APZ42_025428 (SAM_Exu domain-containing protein) in Daphnia magna

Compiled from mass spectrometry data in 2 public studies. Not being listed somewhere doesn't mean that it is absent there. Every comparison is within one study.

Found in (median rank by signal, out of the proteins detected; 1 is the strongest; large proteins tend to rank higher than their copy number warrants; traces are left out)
- whole organism  #440 of 2300 (1 study)
- whole body  #600 of 4400 (1 study)
- gut  #1600 of 5000 (1 study)